## sucC Succinyl-CoA ligase (ADP-forming) beta subunit, Nitrososphaera viennensis [A0A060HDX2]

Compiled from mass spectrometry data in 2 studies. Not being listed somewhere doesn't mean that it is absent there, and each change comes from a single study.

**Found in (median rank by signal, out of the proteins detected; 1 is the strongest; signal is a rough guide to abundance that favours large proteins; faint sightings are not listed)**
- cultured cells [#130 of 1100 (2 studies, 94 to 170)]

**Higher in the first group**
- 0.1 mM vs 2 mM inorganic carbon, with catalase, in Nitrososphaera viennensis strain EN76 cultures: 1.6x (n=9)
- 0.1 mM vs 0.25 mM inorganic carbon, with pyruvate, in Nitrososphaera viennensis strain EN76 cultures: 1.8x (n=5)